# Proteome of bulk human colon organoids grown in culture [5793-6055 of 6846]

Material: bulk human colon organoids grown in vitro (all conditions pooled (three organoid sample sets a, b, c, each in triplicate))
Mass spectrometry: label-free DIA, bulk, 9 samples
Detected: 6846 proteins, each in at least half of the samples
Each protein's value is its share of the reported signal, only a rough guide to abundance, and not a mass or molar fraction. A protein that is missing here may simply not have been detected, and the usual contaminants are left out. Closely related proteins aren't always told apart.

Translocon-associated protein subunit gamma (SSR3)	4.5 ppm
Cilia- and flagella-associated protein 36 (CFAP36)	4.5 ppm
Inactive tyrosine-protein kinase transmembrane receptor ROR1 (ROR1)	4.5 ppm
Isochorismatase domain-containing protein 2 (ISOC2)	4.5 ppm
FHF complex subunit HOOK-interacting protein 1B (FHIP1B)	4.5 ppm, detected in 8 of 9
Sterol regulatory element-binding protein 2 (SREBF2)	4.5 ppm
Protein zer-1 homolog (ZER1)	4.5 ppm, detected in 8 of 9
Oxysterol-binding protein-related protein 2 (OSBPL2)	4.5 ppm
U3 small nucleolar RNA-associated protein 15 homolog (UTP15)	4.5 ppm
Ankyrin repeat domain-containing protein 13A (ANKRD13A)	4.5 ppm
Sulfhydryl oxidase 2 (QSOX2)	4.5 ppm
E3 ubiquitin-protein ligase RNF123 (RNF123)	4.5 ppm, detected in 8 of 9
Tumor necrosis factor receptor superfamily member 10A (TNFRSF10A)	4.4 ppm, detected in 8 of 9
Zinc finger protein 592 (ZNF592)	4.4 ppm
Lysosomal proton-coupled steroid conjugate and bile acid symporter SLC46A3 (SLC46A3)	4.4 ppm
AMP deaminase 3 (AMPD3)	4.4 ppm
G-protein-signaling modulator 2 (GPSM2)	4.4 ppm
Endoribonuclease ZC3H12A (ZC3H12A)	4.4 ppm
GH3 domain-containing protein (GHDC)	4.4 ppm, detected in 7 of 9
Transcriptional repressor NF-X1 (NFX1)	4.4 ppm
Bcl-2 homologous antagonist/killer (BAK1)	4.4 ppm
Cell division cycle protein 27 homolog (CDC27)	4.4 ppm, detected in 8 of 9
Tenascin (TNC)	4.4 ppm, detected in 5 of 9
DNA-3-methyladenine glycosylase (MPG)	4.4 ppm, detected in 8 of 9
Condensin complex subunit 3 (NCAPG)	4.4 ppm, detected in 6 of 9
Anaphase-promoting complex subunit 4 (ANAPC4)	4.4 ppm
Ribosome production factor 2 homolog (RPF2)	4.4 ppm
Activating transcription factor 7-interacting protein 1 (ATF7IP)	4.4 ppm, detected in 8 of 9
Vesicle-associated membrane protein 7 (VAMP7)	4.4 ppm
Nonsense-mediated mRNA decay factor SMG9 (SMG9)	4.4 ppm
Transcription elongation factor A protein-like 3 (TCEAL3)	4.4 ppm
Isobutyryl-CoA dehydrogenase, mitochondrial (ACAD8)	4.4 ppm
Kinesin-like protein KIF15 (KIF15)	4.4 ppm, detected in 7 of 9
Y-box-binding protein 2 (YBX2)	4.4 ppm
Cytoplasmic FMR1-interacting protein 2 (CYFIP2)	4.4 ppm, detected in 8 of 9
CDK5 and ABL1 enzyme substrate 1 (CABLES1)	4.4 ppm
Anaphase-promoting complex subunit 2 (ANAPC2)	4.4 ppm
Antigen peptide transporter 2 (TAP2)	4.4 ppm, detected in 8 of 9
Non-structural maintenance of chromosomes element 4 homolog A (NSMCE4A)	4.4 ppm, detected in 8 of 9
Vasculin (GPBP1)	4.4 ppm
WD repeat-containing protein 70 (WDR70)	4.4 ppm
Intraflagellar transport protein 25 homolog (IFT25)	4.4 ppm
Carbonic anhydrase 7 (CA7)	4.4 ppm, detected in 6 of 9
Ribonuclease P protein subunit p29 (POP4)	4.4 ppm
Dual specificity protein kinase CLK3 (CLK3)	4.4 ppm
Thyroid transcription factor 1-associated protein 26 (CCDC59)	4.4 ppm
Cell division cycle-associated protein 3 (CDCA3)	4.4 ppm
NAD-dependent protein deacylase sirtuin-5, mitochondrial (SIRT5)	4.4 ppm
28S rRNA (cytosine-C(5))-methyltransferase (NSUN5)	4.4 ppm, detected in 7 of 9
Lysine-specific demethylase RSBN1L (RSBN1L)	4.4 ppm, detected in 8 of 9
Peregrin (BRPF1)	4.4 ppm, detected in 8 of 9
TBC1 domain family member 22B (TBC1D22B)	4.4 ppm
Thioredoxin reductase 2, mitochondrial (TXNRD2)	4.4 ppm
2-oxoisovalerate dehydrogenase subunit beta, mitochondrial (BCKDHB)	4.4 ppm
Antiviral innate immune response receptor RIG-I (RIGI)	4.4 ppm
Trafficking protein particle complex subunit 11 (TRAPPC11)	4.4 ppm
Rab9 effector protein with kelch motifs (RABEPK)	4.3 ppm
Mediator of RNA polymerase II transcription subunit 20 (MED20)	4.3 ppm
Chromatin assembly factor 1 subunit B (CHAF1B)	4.3 ppm, detected in 6 of 9
Serine/threonine-protein phosphatase 6 regulatory ankyrin repeat subunit C (ANKRD52)	4.3 ppm, detected in 7 of 9
Plasmanylethanolamine desaturase 1 (PEDS1)	4.3 ppm, detected in 7 of 9
G protein-regulated inducer of neurite outgrowth 3 (GPRIN3)	4.3 ppm
Protein S100-A8 (S100A8)	4.3 ppm, detected in 6 of 9
Protocadherin gamma-C3 (PCDHGC3)	4.3 ppm, detected in 8 of 9
PHD finger protein 10 (PHF10)	4.3 ppm
ATPase family gene 2 protein homolog B (AFG2B)	4.3 ppm
Trinucleotide repeat-containing gene 6A protein (TNRC6A)	4.3 ppm
Zinc finger protein with KRAB and SCAN domains 1 (ZKSCAN1)	4.3 ppm
Uridine-cytidine kinase-like 1 (UCKL1)	4.3 ppm
Spermatogenesis-associated protein 33 (SPATA33)	4.3 ppm
Microtubule-associated protein 1B (MAP1B)	4.3 ppm
Protein ENL (MLLT1)	4.3 ppm, detected in 7 of 9
Adenylyltransferase and sulfurtransferase MOCS3 (MOCS3)	4.3 ppm
Histone-lysine N-methyltransferase 2C (KMT2C)	4.3 ppm
Probable ribosome biogenesis protein RLP24 (RSL24D1)	4.3 ppm
Protein TANC2 (TANC2)	4.3 ppm
Oxysterol-binding protein-related protein 3 (OSBPL3)	4.3 ppm
Chromodomain Y-like protein (CDYL)	4.3 ppm
TATA-binding protein-associated factor 172 (BTAF1)	4.3 ppm
Autophagy-related protein 13 (ATG13)	4.3 ppm
Proteasome activator complex subunit 4 (PSME4)	4.3 ppm
Arginase-1 (ARG1)	4.3 ppm, detected in 6 of 9
Protein FAM193A (FAM193A)	4.3 ppm
Arf-GAP with Rho-GAP domain, ANK repeat and PH domain-containing protein 1 (ARAP1)	4.3 ppm
Transcription elongation factor A protein-like 4 (TCEAL4)	4.3 ppm, detected in 7 of 9
Anaphase-promoting complex subunit 7 (ANAPC7)	4.3 ppm
Dual specificity mitogen-activated protein kinase kinase 6 (MAP2K6)	4.3 ppm, detected in 6 of 9
NF-kappa-B-activating protein (NKAP)	4.3 ppm
RUN domain-containing protein 1 (RUNDC1)	4.3 ppm
Retinol dehydrogenase 10 (RDH10)	4.3 ppm, detected in 8 of 9
Transmembrane and coiled-coil domain protein 3 (TMCC3)	4.3 ppm
Mitochondrial import inner membrane translocase subunit Tim10 B (TIMM10B)	4.3 ppm
Interferon-induced helicase C domain-containing protein 1 (IFIH1)	4.3 ppm
NADH dehydrogenase [ubiquinone] 1 beta subcomplex subunit 4 (NDUFB4)	4.2 ppm
F-box only protein 7 (FBXO7)	4.2 ppm
Polyisoprenoid diphosphate/phosphate phosphohydrolase PLPP6 (PLPP6)	4.2 ppm, detected in 8 of 9
DNA-directed RNA polymerase III subunit RPC2 (POLR3B)	4.2 ppm, detected in 7 of 9
Vascular cell adhesion protein 1 (VCAM1)	4.2 ppm, detected in 5 of 9
DNA-binding protein RFX5 (RFX5)	4.2 ppm
Ribosomal protein uL30-like (RPL7L1)	4.2 ppm, detected in 7 of 9
Receptor-type tyrosine-protein phosphatase epsilon (PTPRE)	4.2 ppm, detected in 6 of 9
Tumor necrosis factor alpha-induced protein 8 (TNFAIP8)	4.2 ppm, detected in 7 of 9
Maspardin (SPG21)	4.2 ppm, detected in 7 of 9
Alpha-1B-glycoprotein (A1BG)	4.2 ppm
Zinc finger FYVE domain-containing protein 9 (ZFYVE9)	4.2 ppm
55 kDa erythrocyte membrane protein (MPP1)	4.2 ppm, detected in 8 of 9
Prolyl 3-hydroxylase 1 (P3H1)	4.2 ppm
Probable U3 small nucleolar RNA-associated protein 11 (UTP11)	4.2 ppm
Ubiquitin/ISG15-conjugating enzyme E2 L6 (UBE2L6)	4.2 ppm, detected in 7 of 9
DNA primase large subunit (PRIM2)	4.2 ppm, detected in 5 of 9
2-amino-3-ketobutyrate coenzyme A ligase, mitochondrial (GCAT)	4.2 ppm, detected in 8 of 9
Mitochondrial ribonuclease P catalytic subunit (PRORP)	4.2 ppm, detected in 6 of 9
Protein Shroom2 (SHROOM2)	4.2 ppm
Protein amnionless (AMN)	4.2 ppm, detected in 7 of 9
Polypeptide N-acetylgalactosaminyltransferase 10 (GALNT10)	4.2 ppm
Nitric oxide-associated protein 1 (NOA1)	4.2 ppm, detected in 8 of 9
Torsin-1A (TOR1A)	4.2 ppm
Endothelial cell-selective adhesion molecule (ESAM)	4.2 ppm
E3 ubiquitin-protein ligase UHRF1 (UHRF1)	4.1 ppm, detected in 7 of 9
Epidermal retinol dehydrogenase 2 (SDR16C5)	4.1 ppm, detected in 7 of 9
GMP reductase 1 (GMPR)	4.1 ppm
RAD50-interacting protein 1 (RINT1)	4.1 ppm, detected in 7 of 9
rRNA methyltransferase 1, mitochondrial (MRM1)	4.1 ppm, detected in 7 of 9
Sodium bicarbonate cotransporter 3 (SLC4A7)	4.1 ppm
Lysine-specific demethylase 6A (KDM6A)	4.1 ppm
Zinc finger MYM-type protein 4 (ZMYM4)	4.1 ppm
Beta-secretase 2 (BACE2)	4.1 ppm
Inner centromere protein (INCENP)	4.1 ppm, detected in 6 of 9
Breast cancer anti-estrogen resistance protein 3 (BCAR3)	4.1 ppm
Zinc finger protein castor homolog 1 (CASZ1)	4.1 ppm
Large ribosomal subunit protein mL52 (MRPL52)	4.1 ppm
Protein FAM177B (FAM177B)	4.1 ppm
ATP-dependent RNA helicase DDX51 (DDX51)	4.1 ppm, detected in 8 of 9
StAR-related lipid transfer protein 4 (STARD4)	4.1 ppm
Ephrin type-A receptor 1 (EPHA1)	4.1 ppm, detected in 8 of 9
THO complex subunit 6 (THOC6)	4.1 ppm
Rab proteins geranylgeranyltransferase component A 1 (CHM)	4.1 ppm
Autophagy-related protein 2 homolog B (ATG2B)	4.1 ppm
UPF0489 protein C5orf22 (C5orf22)	4.1 ppm
Centrin-3 (CETN3)	4.1 ppm
Protein UXT (UXT)	4.1 ppm
Caveolin-1 (CAV1)	4.1 ppm
Syntaxin-17 (STX17)	4.1 ppm
Leucine-rich repeat-containing protein 19 (LRRC19)	4.1 ppm
Guanine nucleotide exchange factor DBS (MCF2L)	4.1 ppm
Collagen alpha-1(VII) chain (COL7A1)	4.1 ppm, detected in 8 of 9
Glycine dehydrogenase (decarboxylating), mitochondrial (GLDC)	4.1 ppm, detected in 8 of 9
SH2B adapter protein 1 (SH2B1)	4.1 ppm
Myogenesis-regulating glycosidase (MYORG)	4.1 ppm, detected in 8 of 9
L-2-hydroxyglutarate dehydrogenase, mitochondrial (L2HGDH)	4 ppm, detected in 8 of 9
Protein FAM110C (FAM110C)	4 ppm
Death domain-containing protein CRADD (CRADD)	4 ppm
Chloride intracellular channel protein 5 (CLIC5)	4 ppm
Transcription factor E2-alpha (TCF3)	4 ppm
NAD-capped RNA hydrolase NUDT12 (NUDT12)	4 ppm
SPARC-related modular calcium-binding protein 1 (SMOC1)	4 ppm
RNA polymerase II-associated protein 1 (RPAP1)	4 ppm, detected in 8 of 9
Guanylate-binding protein 3 (GBP3)	4 ppm
Protein bicaudal D homolog 2 (BICD2)	4 ppm
FUN14 domain-containing protein 2 (FUNDC2)	4 ppm
Eukaryotic translation initiation factor 2D (EIF2D)	4 ppm
Bromodomain adjacent to zinc finger domain protein 2A (BAZ2A)	4 ppm
V-type immunoglobulin domain-containing suppressor of T-cell activation (VSIR)	4 ppm
Type-1 angiotensin II receptor-associated protein (AGTRAP)	4 ppm, detected in 8 of 9
General transcription factor IIH subunit 5 (GTF2H5)	4 ppm
Complex I assembly factor TIMMDC1, mitochondrial (TIMMDC1)	4 ppm
E3 ubiquitin-protein ligase Midline-1 (MID1)	4 ppm
Actin-related protein 8 (ACTR8)	4 ppm
E3 ubiquitin ligase TRAF3IP2 (TRAF3IP2)	4 ppm
Ubiquitin thioesterase otulin (OTULIN)	4 ppm
GPN-loop GTPase 1 (GPN1)	3.9 ppm
Threonine synthase-like 1 (THNSL1)	3.9 ppm
Protein prenyltransferase alpha subunit repeat-containing protein 1 (PTAR1)	3.9 ppm, detected in 7 of 9
Protein Wiz (WIZ)	3.9 ppm
Nucleolar complex protein 4 homolog (NOC4L)	3.9 ppm, detected in 6 of 9
Adiponectin receptor protein 2 (ADIPOR2)	3.9 ppm, detected in 6 of 9
GRB2-associated and regulator of MAPK protein 1 (GAREM1)	3.9 ppm, detected in 6 of 9
Poly(A) RNA polymerase, mitochondrial (MTPAP)	3.9 ppm, detected in 6 of 9
Importin-13 (IPO13)	3.9 ppm
Major facilitator superfamily domain-containing protein 6 (MFSD6)	3.9 ppm
Aldo-keto reductase family 1 member B15 (AKR1B15)	3.9 ppm, detected in 8 of 9
Protein TASOR (TASOR)	3.9 ppm, detected in 7 of 9
Interleukin-10 receptor subunit beta (IL10RB)	3.9 ppm
HLA class II histocompatibility antigen, DM alpha chain (HLA-DMA)	3.9 ppm, detected in 6 of 9
Histone-lysine N-methyltransferase EZH2 (EZH2)	3.9 ppm, detected in 7 of 9
Glucoside xylosyltransferase 1 (GXYLT1)	3.9 ppm
Uncharacterized protein C6orf47 (C6orf47)	3.9 ppm
Grainyhead-like protein 2 homolog (GRHL2)	3.9 ppm, detected in 7 of 9
Protein misato homolog 1 (MSTO1)	3.9 ppm
Lactoperoxidase (LPO)	3.9 ppm, detected in 5 of 9
Differentially expressed in FDCP 6 homolog (DEF6)	3.9 ppm
ADP-dependent glucokinase (ADPGK)	3.9 ppm
Protein BNIP5 (BNIP5)	3.9 ppm
Signal transducer and activator of transcription 2 (STAT2)	3.9 ppm, detected in 8 of 9
PWWP domain-containing protein 2A (PWWP2A)	3.9 ppm
Anaphase-promoting complex subunit 1 (ANAPC1)	3.9 ppm
Palmitoyltransferase ZDHHC3 (ZDHHC3)	3.9 ppm
Histone acetyltransferase KAT7 (KAT7)	3.9 ppm
Dual oxidase maturation factor 2 (DUOXA2)	3.9 ppm, detected in 6 of 9
Gamma-aminobutyric acid receptor-associated protein (GABARAP)	3.9 ppm, detected in 6 of 9
Tripartite motif-containing protein 14 (TRIM14)	3.9 ppm
Trafficking protein particle complex subunit 13 (TRAPPC13)	3.9 ppm
Mitofusin-2 (MFN2)	3.9 ppm, detected in 8 of 9
Copine-2 (CPNE2)	3.9 ppm
Xaa-Pro aminopeptidase 3 (XPNPEP3)	3.9 ppm, detected in 8 of 9
Uncharacterized protein KIAA0232 (KIAA0232)	3.8 ppm
Calmodulin-regulated spectrin-associated protein 1 (CAMSAP1)	3.8 ppm, detected in 8 of 9
Mediator of RNA polymerase II transcription subunit 6 (MED6)	3.8 ppm, detected in 8 of 9
Histone acetyltransferase type B catalytic subunit (HAT1)	3.8 ppm, detected in 8 of 9
Peroxisomal ATPase PEX6 (PEX6)	3.8 ppm, detected in 6 of 9
SWI/SNF-related matrix-associated actin-dependent regulator of chromatin subfamily A containing DEAD/H box 1 (SMARCAD1)	3.8 ppm
Neutral amino acid transporter A (SLC1A4)	3.8 ppm
UDP-glucuronosyltransferase 2A3 (UGT2A3)	3.8 ppm, detected in 5 of 9
Nuclear receptor-interacting protein 1 (NRIP1)	3.8 ppm
E3 ubiquitin-protein ligase RNF146 (RNF146)	3.8 ppm, detected in 7 of 9
Integral membrane protein DGCR2/IDD (DGCR2)	3.8 ppm
Periodic tryptophan protein 2 homolog (PWP2)	3.8 ppm
B-cell CLL/lymphoma 9 protein (BCL9)	3.8 ppm
Cilia- and flagella-associated protein 54 (CFAP54)	3.8 ppm, detected in 6 of 9
Sterol 26-hydroxylase, mitochondrial (CYP27A1)	3.8 ppm, detected in 7 of 9
Tuberin (TSC2)	3.8 ppm
Baculoviral IAP repeat-containing protein 2 (BIRC2)	3.8 ppm
Prostaglandin reductase 3 (PTGR3)	3.8 ppm, detected in 6 of 9
3-oxoacyl-[acyl-carrier-protein] synthase, mitochondrial (OXSM)	3.8 ppm
Peroxisomal trans-2-enoyl-CoA reductase (PECR)	3.8 ppm, detected in 5 of 9
Phosphatidylinositol 3-kinase regulatory subunit beta (PIK3R2)	3.8 ppm
Endosome-associated-trafficking regulator 1 (ENTR1)	3.8 ppm
Uridine diphosphate glucose pyrophosphatase NUDT22 (NUDT22)	3.8 ppm, detected in 8 of 9
WD repeat domain phosphoinositide-interacting protein 1 (WIPI1)	3.8 ppm
Mineralocorticoid receptor (NR3C2)	3.8 ppm
Methionine--tRNA ligase, mitochondrial (MARS2)	3.8 ppm
DNA excision repair protein ERCC-6 (ERCC6)	3.8 ppm
Large ribosomal subunit protein mL44 (MRPL44)	3.8 ppm
Serine racemase (SRR)	3.8 ppm, detected in 8 of 9
NBAS subunit of NRZ tethering complex (NBAS)	3.8 ppm, detected in 6 of 9
Rho guanine nucleotide exchange factor 40 (ARHGEF40)	3.8 ppm, detected in 7 of 9
Phospholipid-transporting ATPase IA (ATP8A1)	3.8 ppm
Caspase-10 (CASP10)	3.7 ppm
Thioredoxin-related transmembrane protein 4 (TMX4)	3.7 ppm
Sperm surface protein Sp17 (SPA17)	3.7 ppm, detected in 8 of 9
Cyclin-dependent kinase 4 (CDK4)	3.7 ppm, detected in 6 of 9
Forkhead box protein P1 (FOXP1)	3.7 ppm, detected in 7 of 9
Purkinje cell protein 4-like protein 1 (PCP4L1)	3.7 ppm
Calcium-binding protein 39-like (CAB39L)	3.7 ppm, detected in 8 of 9
tRNA (guanine(26)-N(2))-dimethyltransferase (TRMT1)	3.7 ppm
COMM domain-containing protein 7 (COMMD7)	3.7 ppm
Tumor necrosis factor receptor superfamily member 1B (TNFRSF1B)	3.7 ppm
Zinc finger protein 330 (ZNF330)	3.7 ppm
Plexin-A2 (PLXNA2)	3.7 ppm
Phospholipid transfer protein (PLTP)	3.7 ppm, detected in 8 of 9
Zinc finger protein 414 (ZNF414)	3.7 ppm
Tumor necrosis factor receptor superfamily member 11A (TNFRSF11A)	3.7 ppm, detected in 8 of 9
Queuine tRNA-ribosyltransferase accessory subunit 2 (QTRT2)	3.7 ppm
Nonsense-mediated mRNA decay factor SMG5 (SMG5)	3.7 ppm
Syntabulin (SYBU)	3.7 ppm, detected in 7 of 9
Lysophosphatidic acid phosphatase type 6 (ACP6)	3.7 ppm
Transmembrane protein 70, mitochondrial (TMEM70)	3.7 ppm
Origin recognition complex subunit 4 (ORC4)	3.7 ppm, detected in 6 of 9
DNA polymerase delta subunit 3 (POLD3)	3.7 ppm, detected in 8 of 9
DNA mismatch repair protein Msh3 (MSH3)	3.7 ppm, detected in 8 of 9
tRNA 2'-phosphotransferase 1 (TRPT1)	3.7 ppm
Elongator complex protein 6 (ELP6)	3.7 ppm
Pre-mRNA-splicing factor CWC22 homolog (CWC22)	3.7 ppm